Title: Proteins in the low-molecular-weight (<10 kDa) ultrafiltrate of human gastric tissue [1-422 of 1688]

Surgically obtained human stomach tissue, both gastric cancer and adjacent or normal mucosa, was powdered under liquid nitrogen and lysed in a strong urea and detergent buffer. The lysate was then passed through a series of ultrafiltration membranes, and the fraction below 10 kDa was kept. This was done to enrich short peptides, including micropeptides translated from small or noncanonical open reading frames, away from large conventional proteins. Cancer and non-cancer tissues are combined here.

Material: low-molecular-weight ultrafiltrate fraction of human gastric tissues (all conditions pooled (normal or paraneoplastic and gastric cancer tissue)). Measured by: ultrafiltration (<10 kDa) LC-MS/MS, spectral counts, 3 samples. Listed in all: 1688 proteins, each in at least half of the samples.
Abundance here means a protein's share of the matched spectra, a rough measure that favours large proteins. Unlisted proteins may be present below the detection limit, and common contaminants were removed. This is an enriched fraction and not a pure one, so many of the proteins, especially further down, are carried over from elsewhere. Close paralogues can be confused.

gene name,protein,amount (ppm),usual location
TAGLN,Transgelin,15000,cytoplasm
AHNAK,Neuroblast differentiation-associated protein AHNAK,13000,nucleus
CALD1,Caldesmon,11000,cytoplasm and cytoskeleton
ACTG1,"Actin, cytoplasmic 2",10000,cytoplasm and cytoskeleton
ALB,Albumin,9100,secreted
UBC,Polyubiquitin-C,8500,cytoplasm and nucleus
HBB,Hemoglobin subunit beta,6400,
TAGLN2,Transgelin-2,5400,
FGA,Fibrinogen alpha chain,5400,secreted
KRT8,"Keratin, type II cytoskeletal 8",5100,cytoplasm and nucleus
VIM,Vimentin,5000,cytoplasm and cytoskeleton
HBA1,Hemoglobin subunit alpha,5000,
TMSB4X,Thymosin beta-4,4900,cytoplasm and cytoskeleton
HSP90B1,Endoplasmin,4700,endoplasmic reticulum and sarcoplasmic reticulum lumen
CTTN,Src substrate cortactin,4600,cytoplasm and cytoskeleton
CNN1,Calponin-1,4400,
ATP5F1A,"ATP synthase F(1) complex subunit alpha, mitochondrial",4400,mitochondrion and cell membrane
HMGB1,High mobility group protein B1,4400,nucleus and chromosome
LASP1,LIM and SH3 domain protein 1,4300,cytoplasm and cell cortex
SYNM,Synemin,4300,cytoplasm and cytoskeleton
LYZ,Lysozyme C,4200,secreted
GAPDH,Glyceraldehyde-3-phosphate dehydrogenase,4100,cytoplasm and cytosol
TMSB10,Thymosin beta-10,4100,cytoplasm and cytoskeleton
ATP5F1B,"ATP synthase F(1) complex subunit beta, mitochondrial",3900,mitochondrion
EZR,Ezrin,3800,apical cell membrane and cell projection
DSP,Desmoplakin,3800,cell junction and desmosome
EIF3A,Eukaryotic translation initiation factor 3 subunit A,3700,cytoplasm
PPIA,Peptidyl-prolyl cis-trans isomerase A,3700,cytoplasm and secreted
H1-4,Histone H1.4,3600,nucleus and chromosome
PPIB,Peptidyl-prolyl cis-trans isomerase B,3600,virion and endoplasmic reticulum
HSPD1,"60 kDa heat shock protein, mitochondrial",3600,mitochondrion
CYCS,Cytochrome c,3500,mitochondrion
HSPA5,Endoplasmic reticulum chaperone BiP,3500,endoplasmic reticulum and melanosome
CKB,Creatine kinase B-type,3400,cytoplasm and cytosol
LMNA,Prelamin-A/C,3400,nucleus and nucleoplasm
MYH11,Myosin-11,3300,melanosome
EEF1A1,Elongation factor 1-alpha 1,3200,cytoplasm and nucleus
MYH9,Myosin-9,3200,cytoplasm and cytoskeleton
H1-5,Histone H1.5,3200,nucleus and chromosome
PDIA3,Protein disulfide-isomerase A3,3100,endoplasmic reticulum and melanosome
SERPINA1,Alpha-1-antitrypsin,3100,secreted and endoplasmic reticulum
DBI,Acyl-CoA-binding protein,3000,endoplasmic reticulum and Golgi
SERBP1,SERPINE1 mRNA-binding protein 1,2900,cytoplasm and nucleus
SMTN,Smoothelin,2900,cytoplasm and cytoskeleton
H4C1,Histone H4,2800,nucleus and chromosome
HNRNPA2B1,Heterogeneous nuclear ribonucleoproteins A2/B1,2800,nucleus and nucleoplasm
COL6A3,Collagen alpha-3(VI) chain,2800,secreted and extracellular space
TLN1,Talin-1,2800,cell projection and ruffle membrane
ANXA2,Annexin A2,2800,secreted and extracellular space
ENO1,Alpha-enolase,2700,cytoplasm and cell membrane
VCL,Vinculin,2700,cell membrane and cell junction
RPL23A,Large ribosomal subunit protein uL23,2700,cytoplasm and nucleus
MAP4,Microtubule-associated protein 4,2700,cytoplasm and cytoskeleton
TPM2,Tropomyosin beta chain,2600,cytoplasm and cytoskeleton
FLNA,Filamin-A,2600,cytoplasm and cell cortex
HSP90AA1,Heat shock protein HSP 90-alpha,2600,nucleus and cytoplasm
STMN1,Stathmin,2600,cytoplasm and cytoskeleton
PTMS,Parathymosin,2500,
HSPA1A,Heat shock 70 kDa protein 1A,2500,cytoplasm and nucleus
HSPA8,Heat shock cognate 71 kDa protein,2400,cytoplasm and melanosome
NCL,Nucleolin,2400,nucleus and nucleolus
H2BC5,Histone H2B type 1-D,2400,nucleus and chromosome
SYNPO2,Synaptopodin-2,2400,nucleus and cytoplasm
IDH2,"Isocitrate dehydrogenase [NADP], mitochondrial",2400,mitochondrion
ANXA1,Annexin A1,2300,nucleus and cytoplasm
PEBP1,Phosphatidylethanolamine-binding protein 1,2300,cytoplasm
PTMA,Prothymosin alpha,2300,nucleus
AGR2,Anterior gradient protein 2 homolog,2300,secreted and endoplasmic reticulum
ANXA6,Annexin A6,2200,cytoplasm and melanosome
RPL38,Large ribosomal subunit protein eL38,2200,cytoplasm
SORBS1,Sorbin and SH3 domain-containing protein 1,2200,cell junction and adherens junction
EIF4B,Eukaryotic translation initiation factor 4B,2200,
LIMA1,LIM domain and actin-binding protein 1,2200,cytoplasm and cell junction
PFN1,Profilin-1,2200,cytoplasm and cytoskeleton
THRAP3,Thyroid hormone receptor-associated protein 3,2200,nucleus and nucleoplasm
SUMO2,Small ubiquitin-related modifier 2,2100,nucleus and pml body
H2AC18,Histone H2A type 2-A,2100,nucleus and chromosome
EEF2,Elongation factor 2,2100,cytoplasm and nucleus
EDF1,Endothelial differentiation-related factor 1,2000,cytoplasm and nucleus
LIPF,Gastric triacylglycerol lipase,2000,secreted
TXNDC5,Thioredoxin domain-containing protein 5,2000,endoplasmic reticulum
P4HB,Protein disulfide-isomerase,2000,endoplasmic reticulum and melanosome
HNRNPH1,Heterogeneous nuclear ribonucleoprotein H,2000,nucleus and nucleoplasm
BCLAF1,Bcl-2-associated transcription factor 1,2000,cytoplasm and nucleus
ACTN4,Alpha-actinin-4,2000,nucleus and cytoplasm
SFPQ,"Splicing factor, proline- and glutamine-rich",1900,nucleus and cytoplasm
P0DOX7,Immunoglobulin kappa light chain,1900,secreted and cell membrane
ALDOA,Fructose-bisphosphate aldolase A,1900,cytoplasm and myofibril
HCLS1,Hematopoietic lineage cell-specific protein,1900,membrane and cytoplasm
HNRNPH3,Heterogeneous nuclear ribonucleoprotein H3,1900,nucleus
EFHD2,EF-hand domain-containing protein D2,1900,membrane raft
LAD1,Ladinin-1,1900,secreted and extracellular space
CAVIN1,Caveolae-associated protein 1,1900,membrane and caveola
POSTN,Periostin,1900,Golgi and secreted
SPTAN1,"Spectrin alpha chain, non-erythrocytic 1",1800,cytoplasm and cytoskeleton
LRPPRC,"Leucine-rich PPR motif-containing protein, mitochondrial",1800,mitochondrion and nucleus
YWHAE,14-3-3 protein epsilon,1800,nucleus and cytoplasm
ANXA5,Annexin A5,1800,
RBMX,"RNA-binding motif protein, X chromosome",1800,nucleus
SPTBN1,"Spectrin beta chain, non-erythrocytic 1",1700,cytoplasm and cytoskeleton
TUFM,"Elongation factor Tu, mitochondrial",1700,mitochondrion
EPB41L2,Band 4.1-like protein 2,1700,cytoplasm and cytoskeleton
TPI1,Triosephosphate isomerase,1700,cytoplasm
PGK1,Phosphoglycerate kinase 1,1700,cytoplasm and cytosol
PDIA4,Protein disulfide-isomerase A4,1700,endoplasmic reticulum and melanosome
LMO7,LIM domain only protein 7,1700,
ALDH1A1,Aldehyde dehydrogenase 1A1,1700,cytoplasm and cytosol
MTDH,Protein LYRIC,1700,endoplasmic reticulum and nucleus
MZB1,Marginal zone B- and B1-cell-specific protein,1700,endoplasmic reticulum and secreted
RPL4,Large ribosomal subunit protein uL4,1600,cytoplasm
GKN1,Gastrokine-1,1600,secreted and cytoplasmic granule
PARP1,Poly [ADP-ribose] polymerase 1,1600,chromosome and nucleus
PGA3,Pepsin A-3,1600,secreted
JUP,Junction plakoglobin,1600,cell junction and adherens junction
PLEC,Plectin,1600,cytoplasm and cytoskeleton
MATR3,Matrin-3,1600,nucleus
RRBP1,Ribosome-binding protein 1,1600,endoplasmic reticulum
CALR,Calreticulin,1600,endoplasmic reticulum and cytoplasm
DBNL,Drebrin-like protein,1600,cytoplasm and cytoskeleton
HMGB2,High mobility group protein B2,1600,nucleus and chromosome
CA2,Carbonic anhydrase 2,1600,cytoplasm and cell membrane
SH3BGRL,Adapter SH3BGRL,1600,cytoplasm and cytosol
DES,Desmin,1600,cytoplasm and myofibril
FKBP1A,Peptidyl-prolyl cis-trans isomerase FKBP1A,1600,cytoplasm and cytosol
P0DOX5,Immunoglobulin gamma-1 heavy chain,1600,secreted and cell membrane
TBCA,Tubulin-specific chaperone A,1500,cytoplasm and cytoskeleton
CALM1,Calmodulin-1,1500,cytoplasm and cytoskeleton
COX6B1,Cytochrome c oxidase subunit 6B1,1500,mitochondrion
ACO2,"Aconitate hydratase, mitochondrial",1500,mitochondrion
HSPE1,"10 kDa heat shock protein, mitochondrial",1500,mitochondrion
COTL1,Coactosin-like protein,1500,cytoplasm and cytoskeleton
RPL13,Large ribosomal subunit protein eL13,1500,cytoplasm
DYNC1H1,Cytoplasmic dynein 1 heavy chain 1,1400,cytoplasm and cytoskeleton
CCDC124,Coiled-coil domain-containing protein 124,1400,cytoplasm and cytoskeleton
TMPO,"Lamina-associated polypeptide 2, isoforms beta/gamma",1400,nucleus and cytoplasm
FKBP3,Peptidyl-prolyl cis-trans isomerase FKBP3,1400,nucleus
FGB,Fibrinogen beta chain,1400,secreted
H1-0,Histone H1.0,1400,nucleus and chromosome
IQGAP1,Ras GTPase-activating-like protein IQGAP1,1400,cell membrane and nucleus
EIF4A1,Eukaryotic initiation factor 4A-I,1400,cytoplasm and perinuclear region
EHD2,EH domain-containing protein 2,1400,cell membrane and membrane
APOA1,Apolipoprotein A-I,1400,secreted
ACTA2,"Actin, aortic smooth muscle",1400,cytoplasm and cytoskeleton
NEDD8,Ubiquitin-like protein NEDD8,1300,nucleus
LCP1,Plastin-2,1300,cytoplasm and cytoskeleton
PYGB,"Glycogen phosphorylase, brain form",1300,
CCT2,T-complex protein 1 subunit beta,1300,cytoplasm
HNRNPD,Heterogeneous nuclear ribonucleoprotein D0,1300,nucleus and cytoplasm
PDLIM5,PDZ and LIM domain protein 5,1300,postsynaptic density and presynapse
TF,Serotransferrin,1300,secreted
CKAP4,Cytoskeleton-associated protein 4,1300,endoplasmic reticulum and cell membrane
CALU,Calumenin,1300,endoplasmic reticulum and Golgi
RPL7A,Large ribosomal subunit protein eL8,1300,cytoplasm
NSFL1C,NSFL1 cofactor p47,1300,nucleus and Golgi
S100A11,Protein S100-A11,1300,cytoplasm and nucleus
PDAP1,28 kDa heat- and acid-stable phosphoprotein,1200,
SLC25A5,ADP/ATP translocase 2,1200,mitochondrion and membrane
PRDX1,Peroxiredoxin-1,1200,cytoplasm and melanosome
YWHAZ,14-3-3 protein zeta/delta,1200,cytoplasm and melanosome
TJP2,Tight junction protein 2,1200,cell junction and adherens junction
NPM1,Nucleophosmin,1200,nucleus and nucleolus
SEPTIN9,Septin-9,1200,cytoplasm and cytoskeleton
NUCB1,Nucleobindin-1,1200,Golgi and cytoplasm
TCEA1,Transcription elongation factor A protein 1,1200,nucleus
SUMO1,Small ubiquitin-related modifier 1,1200,nucleus and cytoplasm
EMD,Emerin,1200,nucleus
HSPA9,"Stress-70 protein, mitochondrial",1200,mitochondrion and nucleus
CNDP2,Cytosolic non-specific dipeptidase,1200,cytoplasm
MANF,Mesencephalic astrocyte-derived neurotrophic factor,1200,secreted and endoplasmic reticulum
CTNNA1,Catenin alpha-1,1200,cytoplasm and cytoskeleton
KRT19,"Keratin, type I cytoskeletal 19",1200,
TMA7,Translation machinery-associated protein 7,1200,
GOT1,"Aspartate aminotransferase, cytoplasmic",1200,cytoplasm
ANXA4,Annexin A4,1100,zymogen granule membrane
MECP2,Methyl-CpG-binding protein 2,1100,nucleus
TUBA1B,Tubulin alpha-1B chain,1100,cytoplasm and cytoskeleton
HNRNPC,Heterogeneous nuclear ribonucleoproteins C1/C2,1100,nucleus
PPP1R2,Protein phosphatase inhibitor 2,1100,
FABP5,Fatty acid-binding protein 5,1100,cytoplasm and nucleus
UBA1,Ubiquitin-like modifier-activating enzyme 1,1100,cytoplasm and mitochondrion
KRT18,"Keratin, type I cytoskeletal 18",1100,nucleus and cytoplasm
KTN1,Kinectin,1100,endoplasmic reticulum
MYLK,"Myosin light chain kinase, smooth muscle",1100,cytoplasm and cell projection
GANAB,Neutral alpha-glucosidase AB,1100,endoplasmic reticulum and Golgi
EIF5A,Eukaryotic translation initiation factor 5A-1,1100,cytoplasm and nucleus
RPL8,Large ribosomal subunit protein uL2,1100,cytoplasm
HNRNPU,Heterogeneous nuclear ribonucleoprotein U,1100,nucleus and chromosome
IGHA1,Immunoglobulin heavy constant alpha 1,1100,secreted and cell membrane
CFL1,Cofilin-1,1100,nucleus and cytoplasm
TPT1,Translationally-controlled tumor protein,1100,cytoplasm
RPL26,Large ribosomal subunit protein uL24,1100,cytoplasm
SERPINB1,Leukocyte elastase inhibitor,1100,secreted and cytoplasm
TXNDC17,Thioredoxin domain-containing protein 17,1100,cytoplasm
RPL6,Large ribosomal subunit protein eL6,1100,cytoplasm and cytosol
KHSRP,Far upstream element-binding protein 2,1100,nucleus and cytoplasm
DDX17,Probable ATP-dependent RNA helicase DDX17,1100,nucleus and nucleolus
LDHB,L-lactate dehydrogenase B chain,1100,cytoplasm and mitochondrion
PTBP1,Polypyrimidine tract-binding protein 1,1000,nucleus
EIF4G1,Eukaryotic translation initiation factor 4 gamma 1,1000,cytoplasm and nucleus
HSPB1,Heat shock protein beta-1,1000,cytoplasm and nucleus
PDLIM3,PDZ and LIM domain protein 3,1000,cytoplasm and myofibril
HDLBP,Vigilin,1000,cytoplasm and nucleus
TUBB,Tubulin beta chain,1000,cytoplasm and cytoskeleton
NME2,Nucleoside diphosphate kinase B,1000,cytoplasm and cell projection
SNRPB2,U2 small nuclear ribonucleoprotein B'',1000,nucleus
SCP2,Sterol carrier protein 2,1000,peroxisome and cytoplasm
MIF,Macrophage migration inhibitory factor,1000,secreted and cytoplasm
MPO,Myeloperoxidase,1000,lysosome
P0DOX8,Immunoglobulin lambda-1 light chain,1000,secreted and cell membrane
CA1,Carbonic anhydrase 1,1000,cytoplasm
CNN2,Calponin-2,1000,
HNRNPK,Heterogeneous nuclear ribonucleoprotein K,1000,cytoplasm and nucleus
YWHAB,14-3-3 protein beta/alpha,980,cytoplasm and melanosome
STIP1,Stress-induced-phosphoprotein 1,970,cytoplasm and nucleus
ATP5IF1,"ATPase inhibitor, mitochondrial",970,mitochondrion
BOLA2,BolA-like protein 2,970,cytoplasm and nucleus
GPI,Glucose-6-phosphate isomerase,970,cytoplasm and secreted
HADH,"Hydroxyacyl-coenzyme A dehydrogenase, mitochondrial",960,mitochondrion
CDV3,Protein CDV3 homolog,950,cytoplasm
SARNP,SAP domain-containing ribonucleoprotein,950,nucleus
PDCD4,Programmed cell death protein 4,950,nucleus and cytoplasm
ALDH6A1,"Methylmalonate-semialdehyde/malonate-semialdehyde dehydrogenase [acylating], mitochondrial",940,mitochondrion
AKR1B10,Aldo-keto reductase family 1 member B10,940,lysosome and secreted
VCP,Transitional endoplasmic reticulum ATPase,940,cytoplasm and cytosol
PCBP1,Poly(rC)-binding protein 1,930,nucleus and cytoplasm
PDCD5,Programmed cell death protein 5,910,
HYOU1,Hypoxia up-regulated protein 1,910,endoplasmic reticulum
IDH1,Isocitrate dehydrogenase [NADP] cytoplasmic,910,cytoplasm and cytosol
SUB1,Activated RNA polymerase II transcriptional coactivator p15,910,nucleus
IQGAP2,Ras GTPase-activating-like protein IQGAP2,900,
ATOX1,Copper transport protein ATOX1,900,
PLIN3,Perilipin-3,900,lipid droplet and endosome membrane
RPL31,Large ribosomal subunit protein eL31,900,cytoplasm
LONP1,"Lon protease homolog, mitochondrial",890,mitochondrion
GSTP1,Glutathione S-transferase P,890,cytoplasm and mitochondrion
ACADVL,"Very long-chain specific acyl-CoA dehydrogenase, mitochondrial",880,mitochondrion
SOD2,"Superoxide dismutase [Mn], mitochondrial",880,mitochondrion
TPD52L2,Tumor protein D54,880,
SUCLG2,"Succinate--CoA ligase [GDP-forming] subunit beta, mitochondrial",880,mitochondrion
HADHA,"Trifunctional enzyme subunit alpha, mitochondrial",880,mitochondrion
GSN,Gelsolin,880,cytoplasm and cytoskeleton
CMPK1,UMP-CMP kinase,880,nucleus and cytoplasm
XRCC5,X-ray repair cross-complementing protein 5,870,nucleus and nucleolus
AK2,"Adenylate kinase 2, mitochondrial",870,mitochondrion
NOLC1,Nucleolar and coiled-body phosphoprotein 1,870,nucleus and nucleolus
CLIC6,Chloride intracellular channel protein 6,870,cytoplasm and cell membrane
AKR7A3,Aldo-keto reductase family 7 member A3,870,cytoplasm
C3,Complement C3,870,secreted and cell surface
HDGF,Hepatoma-derived growth factor,870,nucleus and cytoplasm
PABPC1,Polyadenylate-binding protein 1,860,cytoplasm and stress granule
SART3,"Spliceosome associated factor 3, U4/U6 recycling protein",860,nucleus and nucleoplasm
FGG,Fibrinogen gamma chain,860,secreted
ACTN1,Alpha-actinin-1,860,cytoplasm and cytoskeleton
GSDMA,Gasdermin-A,850,cytoplasm and perinuclear region
WARS1,"Tryptophan--tRNA ligase, cytoplasmic",850,cytoplasm
SRSF2,Serine/arginine-rich splicing factor 2,850,nucleus and nucleoplasm
ALYREF,THO complex subunit 4,850,nucleus and cytoplasm
MSN,Moesin,840,cell membrane and cytoplasm
SND1,Staphylococcal nuclease domain-containing protein 1,840,cytoplasm and nucleus
PRDX6,Peroxiredoxin-6,840,cytoplasm and lysosome
TXN,Thioredoxin,840,nucleus and cytoplasm
LETM1,Mitochondrial proton/calcium exchanger protein,840,mitochondrion
CLIC1,Chloride intracellular channel protein 1,830,nucleus and cytoplasm
HNRNPM,Heterogeneous nuclear ribonucleoprotein M,830,nucleus and nucleolus
SERPINC1,Antithrombin-III,830,secreted and extracellular space
EPRS1,Bifunctional glutamate/proline--tRNA ligase,830,cytoplasm and cytosol
NHERF1,Na(+)/H(+) exchange regulatory cofactor NHE-RF1,830,cytoplasm and apical cell membrane
NONO,Non-POU domain-containing octamer-binding protein,810,nucleus and nucleolus
PDIA6,Protein disulfide-isomerase A6,810,endoplasmic reticulum and cell membrane
LTF,Lactotransferrin,810,secreted and cytoplasmic granule
GOT2,"Aspartate aminotransferase, mitochondrial",810,mitochondrion and cell membrane
MDH2,"Malate dehydrogenase, mitochondrial",810,mitochondrion
CS,"Citrate synthase, mitochondrial",810,mitochondrion
LDHA,L-lactate dehydrogenase A chain,810,cytoplasm
IGHM,Immunoglobulin heavy constant mu,810,secreted and cell membrane
RPL23,Large ribosomal subunit protein uL14,810,cytoplasm
PARK7,Parkinson disease protein 7,810,cell membrane and cytoplasm
HNRNPR,Heterogeneous nuclear ribonucleoprotein R,800,nucleus and microsome
CBR1,Carbonyl reductase [NADPH] 1,800,cytoplasm
EEF1G,Elongation factor 1-gamma,800,
TPPP3,Tubulin polymerization-promoting protein family member 3,800,cytoplasm and cytoskeleton
C4B,Complement C4-B,790,secreted and synapse
SLC25A3,Solute carrier family 25 member 3,790,mitochondrion
RPS6,Small ribosomal subunit protein eS6,790,cytoplasm and nucleus
LRRC59,Leucine-rich repeat-containing protein 59,790,microsome membrane and endoplasmic reticulum
RPL7,Large ribosomal subunit protein uL30,790,cytoplasm
ATP4A,Potassium-transporting ATPase alpha chain 1,780,apical cell membrane
AK3,"GTP:AMP phosphotransferase AK3, mitochondrial",780,mitochondrion
RPL5,Large ribosomal subunit protein uL18,780,cytoplasm and nucleus
PSME1,Proteasome activator complex subunit 1,780,
HP,Haptoglobin,780,secreted
ACAT1,"Acetyl-CoA acetyltransferase, mitochondrial",780,mitochondrion
FH,"Fumarate hydratase, mitochondrial",780,mitochondrion and cytoplasm
SOD1,Superoxide dismutase [Cu-Zn],780,cytoplasm and nucleus
IGLC2,Immunoglobulin lambda constant 2,770,secreted and cell membrane
PDLIM1,PDZ and LIM domain protein 1,770,cytoplasm and cytoskeleton
STX7,Syntaxin-7,770,early endosome membrane
RPL35,Large ribosomal subunit protein uL29,770,cytoplasm
CANX,Calnexin,760,endoplasmic reticulum and mitochondrion
LMNB2,Lamin-B2,760,nucleus
CSRP1,Cysteine and glycine-rich protein 1,760,nucleus
SELENBP1,Methanethiol oxidase,760,nucleus and cytoplasm
AIFM1,"Apoptosis-inducing factor 1, mitochondrial",750,mitochondrion and cytoplasm
PRDX5,"Peroxiredoxin-5, mitochondrial",750,mitochondrion and cytoplasm
AKR1A1,Aldo-keto reductase family 1 member A1,750,cytoplasm and cytosol
RPL28,Large ribosomal subunit protein eL28,750,cytoplasm
ACO1,Cytoplasmic aconitate hydratase,750,cytoplasm and cytosol
ANP32A,Acidic leucine-rich nuclear phosphoprotein 32 family member A,750,nucleus and cytoplasm
CLTC,Clathrin heavy chain 1,740,cytoplasmic vesicle membrane and membrane
OGDH,2-oxoglutarate dehydrogenase complex component E1,740,mitochondrion and nucleus
IAH1,Isoamyl acetate-hydrolyzing esterase 1 homolog,740,
TPM4,Tropomyosin alpha-4 chain,730,cytoplasm and cytoskeleton
PRKCSH,Glucosidase 2 subunit beta,730,endoplasmic reticulum
HSP90AB1,Heat shock protein HSP 90-beta,730,cytoplasm and melanosome
BCKDHA,"2-oxoisovalerate dehydrogenase subunit alpha, mitochondrial",730,mitochondrion
CCT8,T-complex protein 1 subunit theta,730,cytoplasm and cytoskeleton
GLUD1,"Glutamate dehydrogenase 1, mitochondrial",730,mitochondrion and endoplasmic reticulum
SRRT,Serrate RNA effector molecule homolog,730,nucleus and nucleoplasm
EIF4H,Eukaryotic translation initiation factor 4H,730,cytoplasm and perinuclear region
PDLIM7,PDZ and LIM domain protein 7,730,cytoplasm and cytoskeleton
SSB,Lupus La protein,730,nucleus
ANXA3,Annexin A3,720,
PGAM1,Phosphoglycerate mutase 1,720,
MYL9,Myosin regulatory light polypeptide 9,720,cytoplasm and cytoskeleton
CLINT1,Clathrin interactor 1,720,cytoplasm and perinuclear region
ACP1,Low molecular weight phosphotyrosine protein phosphatase,720,cytoplasm
ARCN1,Coatomer subunit delta,710,cytoplasm and Golgi
CKMT2,"Creatine kinase S-type, mitochondrial",710,mitochondrion
ERP29,Endoplasmic reticulum resident protein 29,710,endoplasmic reticulum and melanosome
DPYSL2,Dihydropyrimidinase-related protein 2,710,cytoplasm and cytosol
ECHS1,"Enoyl-CoA hydratase, mitochondrial",710,mitochondrion
MDH1,"Malate dehydrogenase, cytoplasmic",710,cytoplasm and cytosol
RPL34,Large ribosomal subunit protein eL34,710,cytoplasm and cytosol
NOP56,Nucleolar protein 56,710,nucleus and nucleolus
BLVRB,Flavin reductase (NADPH),700,cytoplasm
LGALS3,Galectin-3,700,cytoplasm and nucleus
RPS19,Small ribosomal subunit protein eS19,700,cytoplasm and nucleus
ACIN1,Apoptotic chromatin condensation inducer in the nucleus,700,nucleus and nucleoplasm
RPL17,Large ribosomal subunit protein uL22,690,cytoplasm
S100P,Protein S100-P,690,nucleus and cytoplasm
COL14A1,Collagen alpha-1(XIV) chain,690,secreted and extracellular space
TSTD1,Thiosulfate:glutathione sulfurtransferase,690,cytoplasm and perinuclear region
NEXN,Nexilin,690,cytoplasm and cytoskeleton
RPS14,Small ribosomal subunit protein uS11,690,cytoplasm and nucleus
ILF3,Interleukin enhancer-binding factor 3,680,nucleus and nucleolus
NUCB2,Nucleobindin-2,680,Golgi and membrane
LCN2,Neutrophil gelatinase-associated lipocalin,680,secreted and cytoplasmic granule lumen
MTHFD1,"C-1-tetrahydrofolate synthase, cytoplasmic",680,cytoplasm
DHX15,ATP-dependent RNA helicase DHX15,680,nucleus and nucleolus
TNKS1BP1,182 kDa tankyrase-1-binding protein,670,nucleus and cytoplasm
EIF3C,Eukaryotic translation initiation factor 3 subunit C,670,cytoplasm
QARS1,Glutamine--tRNA ligase,670,cytoplasm and cytosol
TPM1,Tropomyosin alpha-1 chain,670,cytoplasm and cytoskeleton
CAT,Catalase,670,peroxisome
AKR1C3,Aldo-keto reductase family 1 member C3,670,cytoplasm
PKM,Pyruvate kinase PKM,670,cytoplasm and nucleus
LAP3,Cytosol aminopeptidase,670,cytoplasm
CPSF7,Cleavage and polyadenylation specificity factor subunit 7,670,nucleus and cytoplasm
CHMP4B,Charged multivesicular body protein 4b,670,cytoplasm and cytosol
UBE2L3,Ubiquitin-conjugating enzyme E2 L3,670,nucleus and cytoplasm
FABP3,"Fatty acid-binding protein, heart",670,cytoplasm
ATP5PO,"ATP synthase peripheral stalk subunit OSCP, mitochondrial",660,mitochondrion
DDX3X,ATP-dependent RNA helicase DDX3X,650,cell membrane and nucleus
PHB2,Prohibitin-2,650,mitochondrion and cytoplasm
MYL6,Myosin light polypeptide 6,650,
ATP5PD,"ATP synthase peripheral stalk subunit d, mitochondrial",650,mitochondrion
CAP1,Adenylyl cyclase-associated protein 1,650,cell membrane
NMT1,Glycylpeptide N-tetradecanoyltransferase 1,650,cytoplasm and cytosol
BLMH,Bleomycin hydrolase,650,cytoplasm and cytoplasmic granule
ATP5ME,"ATP synthase F(0) complex subunit e, mitochondrial",650,mitochondrion
STX12,Syntaxin-12,650,endosome membrane and Golgi
SNRNP70,U1 small nuclear ribonucleoprotein 70 kDa,640,nucleus and nucleoplasm
COL6A1,Collagen alpha-1(VI) chain,640,secreted and extracellular space
FLNB,Filamin-B,640,cytoplasm and cell cortex
B2M,Beta-2-microglobulin,640,secreted and cell surface
PPP1R12A,Protein phosphatase 1 regulatory subunit 12A,640,cytoplasm and cytoskeleton
EIF2AK2,"Interferon-induced, double-stranded RNA-activated protein kinase",640,cytoplasm and nucleus
TTR,Transthyretin,630,secreted and cytoplasm
IMMT,MICOS complex subunit MIC60,630,mitochondrion
HEXB,Beta-hexosaminidase subunit beta,630,lysosome and cytoplasmic vesicle
ALDH3A1,"Aldehyde dehydrogenase, dimeric NADP-preferring",630,cytoplasm
EPX,Eosinophil peroxidase,630,cytoplasmic granule
CTSD,Cathepsin D,630,lysosome and melanosome
TBCB,Tubulin-folding cofactor B,630,cytoplasm and cytoskeleton
RBM3,RNA-binding protein 3,630,nucleus and cytoplasm
RCN1,Reticulocalbin-1,620,endoplasmic reticulum
RPS18,Small ribosomal subunit protein uS13,620,cytoplasm
NAMPT,Nicotinamide phosphoribosyltransferase,620,nucleus and cytoplasm
XRCC6,X-ray repair cross-complementing protein 6,620,nucleus and chromosome
RPL37A,Large ribosomal subunit protein eL43,620,cytoplasm
SRP14,Signal recognition particle 14 kDa protein,610,cytoplasm
RPS3A,Small ribosomal subunit protein eS1,610,cytoplasm and nucleus
SERPINA3,Alpha-1-antichymotrypsin,610,secreted
ZMAT2,Zinc finger matrin-type protein 2,610,nucleus
CRKL,Crk-like protein,600,
OXCT1,"Succinyl-CoA:3-ketoacid coenzyme A transferase 1, mitochondrial",600,mitochondrion
CCDC43,Coiled-coil domain-containing protein 43,600,
COA6,Cytochrome c oxidase assembly factor 6 homolog,600,mitochondrion
EEF1B2,Elongation factor 1-beta,590,
DNAJB1,DnaJ homolog subfamily B member 1,590,cytoplasm and nucleus
SF3B2,Splicing factor 3B subunit 2,590,nucleus
DNAJC3,DnaJ homolog subfamily C member 3,590,endoplasmic reticulum
HIBADH,"3-hydroxyisobutyrate dehydrogenase, mitochondrial",590,mitochondrion
WASHC2A,WASH complex subunit 2A,590,early endosome membrane and cell membrane
ABLIM1,Actin-binding LIM protein 1,590,cytoplasm and cytoskeleton
PYCARD,Apoptosis-associated speck-like protein containing a CARD,580,cytoplasm and inflammasome
CTNND1,Catenin delta-1,580,cell junction and adherens junction
GNAI2,Guanine nucleotide-binding protein G(i) subunit alpha-2,580,cytoplasm and cytoskeleton
AK1,Adenylate kinase isoenzyme 1,580,cytoplasm
KARS1,Lysine--tRNA ligase,580,cytoplasm and cytosol
CAPG,Macrophage-capping protein,580,nucleus and cytoplasm
MNDA,Myeloid cell nuclear differentiation antigen,580,nucleus and cytoplasm
SNX12,Sorting nexin-12,580,membrane
TNS1,Tensin-1,570,cell surface and cell junction
ESYT1,Extended synaptotagmin-1,570,endoplasmic reticulum and cell membrane
RPS24,Small ribosomal subunit protein eS24,570,cytoplasm and nucleus
PLS3,Plastin-3,570,cytoplasm
GFUS,GDP-L-fucose synthase,570,
CHMP2B,Charged multivesicular body protein 2b,570,cytoplasm and cytosol
NACA,Nascent polypeptide-associated complex subunit alpha,560,cytoplasm and nucleus
TFAM,"Transcription factor A, mitochondrial",560,mitochondrion
PSMD11,26S proteasome non-ATPase regulatory subunit 11,560,nucleus and cytoplasm

Smooth muscle proteins rank highly, including transgelin, caldesmon, calponin-1, myosin-11, smoothelin and synemin, which reflects the muscular layers of the stomach wall. Hemoglobin, albumin and fibrinogen come from blood held in the tissue. Very large proteins such as AHNAK and desmoplakin cannot pass a 10 kDa membrane intact, so in this fraction they are most likely represented by degradation fragments. The values are each protein's share of all spectral counts, so the ranking reflects peptides in the filtrate rather than intact protein amounts in the tissue.